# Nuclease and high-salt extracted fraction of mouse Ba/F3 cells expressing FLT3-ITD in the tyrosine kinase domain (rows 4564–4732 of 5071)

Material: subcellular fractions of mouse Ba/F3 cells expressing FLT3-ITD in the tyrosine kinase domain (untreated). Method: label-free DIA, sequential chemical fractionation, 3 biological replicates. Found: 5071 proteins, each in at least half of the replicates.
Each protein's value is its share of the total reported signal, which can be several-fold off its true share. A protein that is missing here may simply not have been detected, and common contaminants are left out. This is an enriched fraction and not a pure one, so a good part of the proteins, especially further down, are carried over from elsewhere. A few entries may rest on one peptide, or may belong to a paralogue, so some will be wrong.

Rhombotin-2 (Lmo2): 5.4 ppm, usual location: nucleus; COMM domain-containing protein 9 (Commd9): 5.4 ppm, seen in 2 of 3, usual location: nucleus and cytoplasmic vesicle; CCR4-NOT transcription complex subunit 6 (Cnot6): 5.4 ppm, seen in 2 of 3, usual location: cytoplasm and nucleus; Protein MTSS 1 (Mtss1): 5.3 ppm, seen in 2 of 3, usual location: cytoplasm and cytoskeleton; D-aminoacyl-tRNA deacylase 2 (Dtd2): 5.3 ppm, seen in 2 of 3, usual location: cytoplasm; Serine/threonine-protein phosphatase 4 regulatory subunit 2 (Ppp4r2): 5.3 ppm, seen in 2 of 3, usual location: cytoplasm and cytoskeleton; Torsin-1A (Tor1a): 5.3 ppm, seen in 2 of 3, usual location: endoplasmic reticulum and nucleus; Large ribosomal subunit protein mL63 (Mrpl57): 5.3 ppm, usual location: mitochondrion; Ras association domain-containing protein 5 (Rassf5): 5.3 ppm, usual location: cytoplasm and cytoskeleton; Low-density lipoprotein receptor-related protein 10 (Lrp10): 5.3 ppm, seen in 2 of 3, usual location: membrane and coated pit; FUN14 domain-containing protein 1 (Fundc1): 5.3 ppm, usual location: mitochondrion; Zc3h7b: 5.3 ppm; Secretory carrier-associated membrane protein 4 (Scamp4): 5.3 ppm, seen in 2 of 3, usual location: membrane; E3 ubiquitin-protein ligase HERC2 (Herc2): 5.3 ppm, seen in 2 of 3, usual location: cytoplasm and cytoskeleton; Zfp169: 5.3 ppm, seen in 2 of 3; COMM domain-containing protein 2 (Commd2): 5.3 ppm, seen in 2 of 3, usual location: cytoplasm; von Willebrand factor A domain-containing protein 5A (AW551984): 5.3 ppm; Fibronectin (Fn1): 5.2 ppm, seen in 2 of 3, usual location: secreted and extracellular space; Coiled-coil domain-containing protein 126 (Ccdc126): 5.2 ppm, usual location: secreted; Nucleotide sugar transporter SLC35B4 (Slc35b4): 5.2 ppm, seen in 2 of 3, usual location: endoplasmic reticulum; Taperin (Tprn): 5.2 ppm, seen in 2 of 3, usual location: cell projection and stereocilium; tRNA (guanosine(18)-2'-O)-methyltransferase TARBP1 (Tarbp1): 5.2 ppm, seen in 2 of 3.
Annexin A6 (Anxa6): 5.2 ppm, usual location: cytoplasm and melanosome; Mitoguardin 1 (Miga1): 5.2 ppm, usual location: mitochondrion; Translocon-associated protein subunit beta (Ssr2): 5.2 ppm, usual location: endoplasmic reticulum; Dual E2 ubiquitin-conjugating enzyme/E3 ubiquitin-protein ligase BIRC6 (Birc6): 5.2 ppm, usual location: Golgi and endosome; Partner and localizer of BRCA2 (Palb2): 5.2 ppm, usual location: nucleus; Protein lin-37 homolog (Lin37): 5.2 ppm; Nuclear protein AMMECR1 (Ammecr1): 5.2 ppm, seen in 2 of 3, usual location: nucleus; Protein YIPF3 (Yipf3): 5.2 ppm, seen in 2 of 3, usual location: cell membrane and Golgi; Fizzy-related protein homolog (Fzr1): 5.2 ppm; ATP-binding cassette sub-family B member 6 (Abcb6): 5.2 ppm, seen in 2 of 3, usual location: cell membrane and mitochondrion; Kinesin-like protein KIF14 (Kif14): 5.1 ppm, seen in 2 of 3, usual location: nucleus and cytoplasm; Junction-mediating and -regulatory protein (Jmy): 5.1 ppm, seen in 2 of 3, usual location: nucleus and cytoplasmic vesicle; Protein YIPF4 (Yipf4): 5.1 ppm, seen in 2 of 3, usual location: Golgi; Transmembrane protein 35B (Tmem35b): 5.1 ppm, seen in 2 of 3, usual location: membrane; BTB/POZ domain-containing protein KCTD5 (Kctd5): 5.1 ppm, seen in 2 of 3, usual location: cytoplasm and cytosol; Consortin (Cnst): 5.1 ppm, usual location: cell membrane and Golgi; Thiosulfate sulfurtransferase/rhodanese-like domain-containing protein 3 (Tstd3): 5.1 ppm, seen in 2 of 3; cAMP-dependent protein kinase type II-alpha regulatory subunit (Prkar2a): 5.1 ppm, seen in 2 of 3, usual location: cytoplasm and cell membrane; Serine/threonine-protein phosphatase 2A catalytic subunit beta isoform (Ppp2cb): 5.1 ppm, seen in 2 of 3, usual location: cytoplasm and nucleus; Acetyl-CoA carboxylase 1 (Acaca): 5.1 ppm, seen in 2 of 3, usual location: cytoplasm and cytosol; Eukaryotic translation initiation factor 4E transporter (Eif4enif1): 5.1 ppm, seen in 2 of 3, usual location: cytoplasm and nucleus; Zinc finger HIT domain-containing protein 1 (Znhit1): 5.1 ppm, seen in 2 of 3, usual location: nucleus.
Hist1h2ak: 5 ppm, seen in 2 of 3; Transmembrane protein 39B (Tmem39b): 5 ppm, usual location: endoplasmic reticulum; Bifunctional apoptosis regulator (Bfar): 5 ppm, seen in 2 of 3, usual location: endoplasmic reticulum; Coiled-coil and C2 domain-containing protein 1B (Cc2d1b): 5 ppm, seen in 2 of 3, usual location: nucleus; tRNA (guanine(10)-N(2))-methyltransferase TRMT11 (Trmt11): 5 ppm, seen in 2 of 3, usual location: cytoplasm; DNA-directed RNA polymerases I, II, and III subunit RPABC4 (Polr2k): 5 ppm, seen in 2 of 3, usual location: nucleus and nucleolus; NudC domain-containing protein 1 (Nudcd1): 5 ppm, seen in 2 of 3, usual location: cytoplasm and nucleus; Forkhead box protein M1 (Foxm1): 5 ppm, usual location: nucleus; Nucleoside diphosphate kinase 3 (Nme3): 5 ppm, seen in 2 of 3, usual location: mitochondrion and cytoplasm; Aamp: 5 ppm, seen in 2 of 3; Serine/threonine-protein kinase RIO3 (Riok3): 5 ppm, seen in 2 of 3, usual location: cytoplasm; Ras-related protein Rab-9B (Rab9b): 4.9 ppm, usual location: cell membrane and cytoplasmic vesicle; Proteolipid protein 2 (Plp2): 4.9 ppm, seen in 2 of 3, usual location: membrane; 9430015G10Rik: 4.9 ppm; Zinc finger protein ZFAT (Zfat): 4.9 ppm, seen in 2 of 3, usual location: nucleus and cytoplasm; Glucocorticoid modulatory element-binding protein 1 (Gmeb1): 4.9 ppm, seen in 2 of 3, usual location: nucleus and cytoplasm; Cell cycle checkpoint protein RAD1 (Rad1): 4.9 ppm, seen in 2 of 3, usual location: nucleus; GPALPP motifs-containing protein 1 (Gpalpp1): 4.9 ppm, seen in 2 of 3; Proton-coupled zinc antiporter SLC30A2 (Slc30a2): 4.9 ppm, seen in 2 of 3, usual location: cytoplasmic vesicle and secretory vesicle membrane; Ras GTPase-activating-like protein IQGAP2 (Iqgap2): 4.9 ppm, seen in 2 of 3; Protein DGCR6 (Dgcr6): 4.9 ppm; Protein FRA10AC1 homolog (Fra10ac1): 4.9 ppm, usual location: nucleus.
Cyclin-C (Ccnc): 4.9 ppm, seen in 2 of 3, usual location: nucleus; Protein XRP2 (Rp2): 4.9 ppm, usual location: cell membrane and cell projection; SID1 transmembrane family member 2 (Sidt2): 4.9 ppm, usual location: lysosome and cell membrane; Myeloid leukemia factor 2 (Mlf2): 4.8 ppm, seen in 2 of 3, usual location: cytoplasm and nucleus; Forkhead box protein P4 (Foxp4): 4.8 ppm, seen in 2 of 3, usual location: nucleus; ERI1 exoribonuclease 3 (Eri3): 4.8 ppm, seen in 2 of 3; Kelch domain-containing protein 10 (Klhdc10): 4.8 ppm, seen in 2 of 3, usual location: nucleus and cytoplasm; ATP-dependent translocase ABCB1 (Abcb1b): 4.8 ppm, seen in 2 of 3, usual location: cell membrane and apical cell membrane; Zinc finger protein 106 (Znf106): 4.8 ppm, seen in 2 of 3, usual location: nucleus and nucleolus; E3 ubiquitin-protein transferase MAEA (Maea): 4.8 ppm, seen in 2 of 3, usual location: cytoplasm and nucleus; Phosphatidylinositol-3-phosphate phosphatase MTMR1 (Mtmr1): 4.8 ppm, usual location: cell membrane and cytoplasm; Adiponectin receptor protein 2 (Adipor2): 4.8 ppm, usual location: cell membrane; Fibronectin type III domain-containing protein 3B (Fndc3b): 4.8 ppm, usual location: membrane; TBC1 domain family member 9B (Tbc1d9b): 4.8 ppm, seen in 2 of 3, usual location: membrane; Ras-related protein Rab-31 (Rab31): 4.8 ppm, usual location: early endosome and Golgi; Sodium-coupled neutral amino acid symporter 2 (Slc38a2): 4.8 ppm, seen in 2 of 3, usual location: cell membrane; Neurobeachin-like protein 2 (Nbeal2): 4.8 ppm, seen in 2 of 3, usual location: endoplasmic reticulum; Sterol regulatory element-binding protein 1 (Srebf1): 4.8 ppm, usual location: endoplasmic reticulum and Golgi; 5730455P16Rik: 4.8 ppm; Signal transducer and activator of transcription 5A (Stat5a): 4.7 ppm, seen in 2 of 3, usual location: cytoplasm and nucleus; DENN domain-containing protein 4C (Dennd4c): 4.7 ppm, seen in 2 of 3, usual location: cytoplasmic vesicle membrane and cell membrane; Clec4a4: 4.7 ppm, seen in 2 of 3.
E3 SUMO-protein ligase ZNF451 (Znf451): 4.7 ppm, seen in 2 of 3, usual location: nucleus and pml body; Lysozyme C-2 (Lyz2): 4.7 ppm, seen in 2 of 3, usual location: secreted; Dolichyldiphosphatase 1 (Dolpp1): 4.7 ppm, seen in 2 of 3, usual location: endoplasmic reticulum; Tubulin polyglutamylase TTLL11 (Ttll11): 4.7 ppm, seen in 2 of 3, usual location: cytoplasm and cytoskeleton; Tripartite motif-containing protein 14 (Trim14): 4.7 ppm, seen in 2 of 3, usual location: mitochondrion and cytoplasmic vesicle; Dual specificity mitogen-activated protein kinase kinase 4 (Map2k4): 4.7 ppm, seen in 2 of 3, usual location: cytoplasm and nucleus; RecQ-mediated genome instability protein 2 (Rmi2): 4.7 ppm, seen in 2 of 3, usual location: nucleus; Zfp101: 4.7 ppm, seen in 2 of 3; N-acetylglucosamine-1-phosphotransferase subunit gamma (Gnptg): 4.7 ppm, seen in 2 of 3, usual location: secreted and Golgi; POC1 centriolar protein homolog A (Poc1a): 4.7 ppm, usual location: cytoplasm and cytoskeleton; RNA-binding protein 43 (Rbm43): 4.7 ppm, seen in 2 of 3; Mitochondrial import receptor subunit TOM34 (Tomm34): 4.7 ppm, usual location: cytoplasm and mitochondrion; COMM domain-containing protein 10 (Commd10): 4.7 ppm, seen in 2 of 3, usual location: cytoplasm and nucleus; Methenyltetrahydrofolate synthase domain-containing protein (Mthfsd): 4.7 ppm, seen in 2 of 3; Regulator of G-protein signaling 3 (Rgs3): 4.7 ppm, seen in 2 of 3, usual location: cytoplasm and cell membrane; Casein kinase I isoform epsilon (Csnk1e): 4.6 ppm, seen in 2 of 3, usual location: cytoplasm and nucleus; Mitogen-activated protein kinase kinase kinase kinase 5 (Map4k5): 4.6 ppm, seen in 2 of 3, usual location: cytoplasm; Arf-GAP with SH3 domain, ANK repeat and PH domain-containing protein 1 (Asap1): 4.6 ppm, seen in 2 of 3, usual location: cytoplasm and membrane; AF4/FMR2 family member 2 (Aff2): 4.6 ppm, seen in 2 of 3, usual location: nucleus; Ski oncogene (Ski): 4.6 ppm, usual location: nucleus; DNA-binding protein RFX7 (Rfx7): 4.6 ppm, usual location: nucleus; Intermembrane lipid transfer protein VPS13B (Vps13b): 4.6 ppm, usual location: recycling endosome membrane and cytoplasmic vesicle.
Sorting nexin-25 (Snx25): 4.6 ppm, usual location: endosome membrane; Tyrosine-protein kinase ABL1 (Abl1): 4.6 ppm, seen in 2 of 3, usual location: cytoplasm and cytoskeleton; Dual specificity protein phosphatase 12 (Dusp12): 4.6 ppm, seen in 2 of 3, usual location: nucleus and cytoplasm; TBC1 domain family member 15 (Tbc1d15): 4.6 ppm, usual location: cytoplasm; Peptidyl-glycine alpha-amidating monooxygenase (Pam): 4.6 ppm, seen in 2 of 3, usual location: cytoplasmic vesicle and secretory vesicle membrane; Ras-related protein Rap-2c (Rap2c): 4.5 ppm, usual location: cytoplasm and recycling endosome membrane; Centrobin (Cntrob): 4.5 ppm, usual location: cytoplasm and cytoskeleton; Ras-related protein R-Ras (Rras): 4.5 ppm, seen in 2 of 3, usual location: cell membrane; Trafficking protein particle complex subunit 1 (Trappc1): 4.5 ppm, seen in 2 of 3, usual location: Golgi and endoplasmic reticulum; Major facilitator superfamily domain-containing protein 3 (Mfsd3): 4.5 ppm, seen in 2 of 3, usual location: membrane; Mitochondrial coenzyme A transporter SLC25A42 (Slc25a42): 4.5 ppm, usual location: mitochondrion; SRSF protein kinase 2 (Srpk2): 4.5 ppm, seen in 2 of 3, usual location: cytoplasm and nucleus; Guanine nucleotide-binding protein G(I)/G(S)/G(O) subunit gamma-2 (Gng2): 4.4 ppm, seen in 2 of 3, usual location: cell membrane; Sperm-associated antigen 5 (Spag5): 4.4 ppm, seen in 2 of 3, usual location: cytoplasm and cytoskeleton; TM2 domain-containing protein 3 (Tm2d3): 4.4 ppm, usual location: membrane; Rootletin (Crocc): 4.4 ppm, usual location: cytoplasm and cytoskeleton; Centrosomal protein of 41 kDa (Cep41): 4.4 ppm, usual location: cytoplasm and cytoskeleton; COMM domain-containing protein 5 (Commd5): 4.4 ppm, seen in 2 of 3, usual location: nucleus and cytoplasm; Trafficking protein particle complex subunit 9 (Trappc9): 4.4 ppm, usual location: Golgi and endoplasmic reticulum; Cyclin-dependent kinase 5 (Cdk5): 4.4 ppm, usual location: nucleus and cytoplasm; Protein zer-1 homolog (Zer1): 4.4 ppm; Exportin-4 (Xpo4): 4.4 ppm, seen in 2 of 3, usual location: cytoplasm and nucleus.
Arginine-hydroxylase NDUFAF5, mitochondrial (Ndufaf5): 4.4 ppm, usual location: mitochondrion; Rhomboid domain-containing protein 3 (Rhbdd3): 4.4 ppm, seen in 2 of 3, usual location: membrane; Protein yippee-like 5 (Ypel5): 4.4 ppm, seen in 2 of 3, usual location: nucleus and cytoplasm; Helicase ARIP4 (Rad54l2): 4.4 ppm, seen in 2 of 3, usual location: nucleus; Protein S100-A4 (S100a4): 4.4 ppm, seen in 2 of 3, usual location: secreted and nucleus; Protease-associated domain-containing protein 1 (Pradc1): 4.3 ppm, usual location: secreted; Ataxin-1 (Atxn1): 4.3 ppm, seen in 2 of 3, usual location: cytoplasm and nucleus; Conserved oligomeric Golgi complex subunit 7 (Cog7): 4.3 ppm, seen in 2 of 3, usual location: Golgi; RNA 3'-terminal phosphate cyclase (RtcA): 4.3 ppm, usual location: nucleus and nucleoplasm; TBC1 domain family member 23 (Tbc1d23): 4.3 ppm, seen in 2 of 3, usual location: Golgi and cytoplasmic vesicle; Centriolin (Cntrl): 4.3 ppm, seen in 2 of 3, usual location: cytoplasm and cytoskeleton; Helicase POLQ-like (Helq): 4.3 ppm, seen in 2 of 3, usual location: nucleus and chromosome; Protein ARV1 (Arv1): 4.3 ppm, usual location: endoplasmic reticulum; Ferroptosis suppressor protein 1 (Aifm2): 4.2 ppm, seen in 2 of 3, usual location: lipid droplet and cell membrane; Sphingosine-1-phosphate transporter SPNS2 (Spns2): 4.2 ppm, seen in 2 of 3, usual location: cell membrane and endosome membrane; ADP-ribosylation factor-like protein 2 (Arl2): 4.2 ppm, seen in 2 of 3, usual location: mitochondrion and cytoplasm; Sphingosine kinase 2 (Sphk2): 4.2 ppm, usual location: lysosome and cytoplasm; Histone lysine acetyltransferase CREBBP (Crebbp): 4.2 ppm, usual location: cytoplasm and nucleus; Mothers against decapentaplegic homolog 2 (Smad2): 4.2 ppm, seen in 2 of 3, usual location: cytoplasm and nucleus; 5'-AMP-activated protein kinase catalytic subunit alpha-1 (Prkaa1): 4.2 ppm, seen in 2 of 3, usual location: cytoplasm and nucleus; P2X purinoceptor 4 (P2rx4): 4.2 ppm, usual location: cell membrane and lysosome; Ral GTPase-activating protein subunit alpha-1 (Ralgapa1): 4.2 ppm, seen in 2 of 3, usual location: cytoplasm and nucleus.
HEAT repeat-containing protein 5B (Heatr5b): 4.2 ppm, seen in 2 of 3, usual location: cytoplasm and perinuclear region; Netrin-G2 (Ntng2): 4.2 ppm, usual location: cell membrane; Cytosolic Fe-S cluster assembly factor NUBP2 (Nubp2): 4.2 ppm, seen in 2 of 3, usual location: nucleus and cytoplasm; Zinc finger and BTB domain-containing protein 9 (Zbtb9): 4.2 ppm, seen in 2 of 3, usual location: nucleus; Tetraspanin-5 (Tspan5): 4.2 ppm, usual location: cell membrane; Conserved oligomeric Golgi complex subunit 3 (Cog3): 4.2 ppm, seen in 2 of 3, usual location: Golgi; Fibroleukin (Fgl2): 4.2 ppm, usual location: secreted; Epsin-1 (Epn1): 4.2 ppm, usual location: cytoplasm and cell membrane; Serine/threonine-protein phosphatase 2A 56 kDa regulatory subunit alpha isoform (Ppp2r5a): 4.2 ppm, seen in 2 of 3, usual location: cytoplasm and nucleus; Gem-associated protein 8 (Gemin8): 4.2 ppm, seen in 2 of 3, usual location: nucleus and gem; Zinc finger protein 496 (Znf496): 4.1 ppm, usual location: nucleus; Calcium release-activated calcium channel protein 1 (Orai1): 4.1 ppm, seen in 2 of 3, usual location: cell membrane and basolateral cell membrane; Alkaline phosphatase, tissue-nonspecific isozyme (Alpl): 4.1 ppm, seen in 2 of 3, usual location: cell membrane and extracellular vesicle membrane; Signal-induced proliferation-associated 1-like protein 3 (Sipa1l3): 4.1 ppm, seen in 2 of 3, usual location: apical cell membrane; Regulator of MON1-CCZ1 complex (Rmc1): 4.1 ppm, usual location: lysosome and late endosome membrane.